**ATP-dependent RNA helicase UAP56 (UAP56), Plasmodium falciparum [Q9TY94]**

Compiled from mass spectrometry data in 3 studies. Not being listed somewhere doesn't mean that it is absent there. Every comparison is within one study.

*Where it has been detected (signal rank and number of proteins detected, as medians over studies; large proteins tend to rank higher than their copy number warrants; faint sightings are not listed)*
  ookinetes: #69 of 1400 (1 study)
  gametocytes: #150 of 2400 (1 study)

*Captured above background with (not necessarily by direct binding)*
  clathrin heavy chain-GFP pull-down vs untagged wild-type control pull-down [anti-GFP pull-downs from cytosol of Plasmodium falciparum 3D7-infected red blood cells]: quantified only in CHC-GFP (n=2)